# Transaldolase (tal) in Rhizobium favelukesii

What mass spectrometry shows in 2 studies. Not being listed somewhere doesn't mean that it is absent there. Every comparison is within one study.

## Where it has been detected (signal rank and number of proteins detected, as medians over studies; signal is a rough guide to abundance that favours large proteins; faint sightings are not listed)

cultured cells — rank 160 of 3300 (1 study)

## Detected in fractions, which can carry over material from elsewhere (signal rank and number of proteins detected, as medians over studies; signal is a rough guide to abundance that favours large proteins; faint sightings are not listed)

cultured cells, cytosol — rank 32 of 1800 (1 study)
cultured cells, membranes — rank 380 of 2800 (1 study)
cultured cells, culture medium — rank 240 of 1000 (1 study)